**Arabidopsis thaliana L-ornithine N5-acetyltransferase NATA1 (NATA1) [Q9ZV05]**

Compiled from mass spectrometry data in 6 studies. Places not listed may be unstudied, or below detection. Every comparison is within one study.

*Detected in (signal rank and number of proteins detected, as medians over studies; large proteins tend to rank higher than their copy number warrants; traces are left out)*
whole plant: #1000 of 4800 (3 studies, 830 to 5400)
leaf epidermis (Arabidopsis thaliana with Fusarium graminearum): #1900 of 3600 (1 study)
leaf epidermis: #2200 of 3700 (1 study)

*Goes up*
leaves of mature rosette of Arabidopsis thaliana; ciaf1-1 mutant vs wild type Col-0: 2-fold (n=2)
shoots of Arabidopsis thaliana seedlings; 48 h phosphate resupply vs continued phosphate starvation: 5.4-fold (n=4)
Arabidopsis thaliana plants; nitrogen starvation vs control with nitrogen, in atg5 knockout: 2.5-fold (n=4)
Arabidopsis thaliana plants; nitrogen starvation vs control with nitrogen, in atg7 knockout: quantified only in atg7 N starvation (n=4)